Schizosaccharomyces pombe SPAC18B11.06 (Uncharacterized protein C18B11.06)

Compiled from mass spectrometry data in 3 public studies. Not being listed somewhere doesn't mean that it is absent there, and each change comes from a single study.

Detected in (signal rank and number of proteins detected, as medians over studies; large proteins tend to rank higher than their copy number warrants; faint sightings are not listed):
  cultured cells	no. 1800 of 3600 (1 study)

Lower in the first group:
  phosphate-free medium for 4 h vs before starvation — Schizosaccharomyces pombe whole-cell lysates — 1.5×
  phosphate-free medium for 8 h vs before starvation — Schizosaccharomyces pombe whole-cell lysates — 2×
  phosphate-free medium for 12 h vs before starvation — Schizosaccharomyces pombe whole-cell lysates — 2×
  phosphate-free medium for 24 h vs before starvation — Schizosaccharomyces pombe whole-cell lysates — 2×
  phosphate starvation for 12 h vs phosphate-replete medium — culture medium of Schizosaccharomyces pombe cells grown in defined synthetic medium for 12 h — 3.4× (n=3)